== Sus scrofa ATP6V1E1 (Uncharacterized protein) ==

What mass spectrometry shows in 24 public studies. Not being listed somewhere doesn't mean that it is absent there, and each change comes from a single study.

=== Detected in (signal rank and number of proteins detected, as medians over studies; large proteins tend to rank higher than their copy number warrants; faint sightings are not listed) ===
  caudate nucleus — no. 250 of 5100 (1 study)
  cerebral cortex — no. 270 of 4600 (1 study)
  kidney — no. 320 of 3300 (1 study)
  endometrium — no. 610 of 5100 (1 study)
  peripheral blood mononuclear cells — no. 600 of 2800 (1 study)
  jejunum — no. 660 of 3500 (1 study)
  pancreas — no. 920 of 6500 (2 studies, 840 to 1000)
  pituitary gland — no. 1100 of 6400 (1 study)
  IPEC-J2 cells — no. 660 of 2000 (1 study)
  IPEC-J2 cells (Sus scrofa with Salmonella enterica) — no. 720 of 2100 (1 study)
  anterior pituitary cells — no. 1300 of 6400 (1 study)
  pancreatic ductal organoids — no. 1600 of 8300 (1 study)
  left ventricle — no. 1400 of 5000 (1 study)
  proximal colon — no. 1200 of 3500 (1 study)
  lung — no. 1400 of 4600 (1 study)
  vocal fold — no. 900 of 1600 (1 study)
  lung — no. 1500 of 4200 (2 studies, 1400 to 1600)
  oocytes — no. 970 of 1700 (1 study)
  airway leukocytes — no. 1200 of 2400 (1 study)
  liver — no. 1800 of 5600 (1 study)
  glomerulus — no. 900 of 1400 (1 study)
  right atrium — no. 1900 of 5200 (1 study)
  cecum — no. 1600 of 3500 (1 study)
  right ventricle — no. 1900 of 5000 (1 study)
  left atrium — no. 2000 of 5200 (1 study)
  lung upper lobe — no. 1600 of 2900 (1 study)
  lung lower lobe — no. 1700 of 3200 (1 study)
  granulosa cells — no. 2000 of 3700 (2 studies, 1800 to 2100)
  distal colon — no. 1900 of 3200 (1 study)
  ileum — no. 2300 of 3300 (1 study)

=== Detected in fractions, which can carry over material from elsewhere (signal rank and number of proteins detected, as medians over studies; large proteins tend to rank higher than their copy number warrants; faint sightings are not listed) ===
  kidney, cytosol — no. 370 of 1600 (1 study)
  seminal plasma, extracellular vesicles — no. 410 of 1700 (1 study)